**IGLV6-57, Immunoglobulin lambda variable 6-57, Homo sapiens**

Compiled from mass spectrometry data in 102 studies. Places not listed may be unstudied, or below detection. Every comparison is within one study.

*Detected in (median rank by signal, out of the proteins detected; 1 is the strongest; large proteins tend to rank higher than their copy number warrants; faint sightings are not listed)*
• surgical drain fluid [#170 of 1700 (1 study)]
• NP/inner annulus fibrosus [#190 of 990 (1 study)]
• dermal interstitial fluid [#220 of 1300 (1 study)]
• follicular fluid [#200 of 980 (1 study)]
• blood plasma (Homo sapiens with Severe acute respiratory syndrome coronavirus 2) [#110 of 290 (1 study)]
• blood [#220 of 710 (1 study)]
• blood serum [#170 of 390 (17 studies, middle half 150 to 220)]
• aqueous humor [#320 of 1300 (2 studies, 310 to 330)]
• synovial fluid [#170 of 310 (1 study)]
• blood plasma [#190 of 380 (30 studies, middle half 160 to 220)]
• saliva [#280 of 800 (4 studies, 140 to 420)]
• feces [#250 of 610 (1 study)]
• amniotic fluid [#440 of 1800 (1 study)]
• cerebrospinal fluid [#410 of 870 (7 studies, 260 to 830)]
• outer annulus fibrosus [#550 of 1500 (1 study)]
• tear fluid [#670 of 2100 (4 studies, 210 to 1900)]
• drain fluid [#610 of 1500 (1 study)]
• urine [#770 of 2200 (3 studies, 690 to 960)]
• lung tumor [#1400 of 6600 (3 studies, 1200 to 4500)]
• bronchoalveolar lavage fluid [#780 of 2000 (3 studies, 760 to 1700)]
• breast [#890 of 1400 (1 study)]
• nasal secretions [#900 of 1400 (1 study)]
• sputum [#1100 of 1800 (1 study)]
• jejunal mucosa [#2200 of 6400 (1 study)]
• neutrophils [#2400 of 5000 (1 study)]
• tonsil [#2400 of 5000 (1 study)]
• liver metastasis [#2900 of 7000 (1 study)]
• myocardium [#2800 of 6000 (1 study)]
• skeletal muscle [#2600 of 3800 (2 studies, 2000 to 3200)]
• colon mucosa [#3000 of 4900 (1 study)]
• ovarian tumor [#3800 of 6800 (2 studies, 2400 to 5100)]
• melanoma [#4800 of 7300 (1 study)]

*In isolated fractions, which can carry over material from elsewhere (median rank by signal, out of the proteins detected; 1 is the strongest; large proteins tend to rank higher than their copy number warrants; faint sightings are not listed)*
• blood plasma, depleted of abundant proteins [#330 of 2200 (2 studies, 160 to 510)]
• ascites, extracellular vesicles [#700 of 2900 (1 study)]

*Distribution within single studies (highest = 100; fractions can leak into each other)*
• fractions of blood plasma: extracellular vesicles 100, whole 48

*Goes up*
• prevalent TB vs controls, in serum extracellular vesicles from healthy adult volunteers in a TB risk study: 2-fold (n=16)
• prevalent tuberculosis vs controls, in extracellular vesicles isolated from human serum: 2-fold (n=16)
• squamous cell carcinoma vs adenocarcinoma, in early-stage non-small cell lung cancer tumours: 1.5-fold (n=32)
• CKD stage 3 vs healthy controls, in urine of adult people: 5.3-fold (n=6)
• CKD stage 5 vs healthy controls, in urine of adult people: 6.9-fold (n=6)
• CKD stage 5 vs CKD stage 1, in urine of adult people: 3.3-fold (n=9)
• recipients 4 weeks after transplantation vs donors before transplantation, in urine of people in living kidney transplantation: 2.7-fold (n=23)
• recipients 1 year after transplantation vs donors before transplantation, in urine of people in living kidney transplantation: 5.3-fold (n=4)
• reconditioning with whole blood vs decellularized, in tissue-engineered human veins: 12-fold (n=15)

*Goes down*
• adrenocortical tumour vs normal adrenal tissue, in adrenal gland tissue from children: 1.5-fold (n=32)
• colorectal cancer tumor vs adjacent normal tissue, in colon tissue from colorectal cancer patients: 1.6-fold (n=45)

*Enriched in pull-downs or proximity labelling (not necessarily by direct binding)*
• streptolysin O pull-down vs GFP alone, undiluted plasma, in Strep-Tactin pull-downs from pooled human blood plasma: quantified only in SLO undiluted (n=3, technical repeats)
• C5a peptidase pull-down vs GFP alone, undiluted plasma, in Strep-Tactin pull-downs from pooled human blood plasma: quantified only in C5AP undiluted (n=3, technical repeats)
• streptolysin O pull-down vs GFP alone, plasma diluted to 50%, in Strep-Tactin pull-downs from pooled human blood plasma: quantified only in SLO 50% (n=3, technical repeats)
• C5a peptidase pull-down vs GFP alone, plasma diluted to 50%, in Strep-Tactin pull-downs from pooled human blood plasma: quantified only in C5AP 50% (n=3, technical repeats)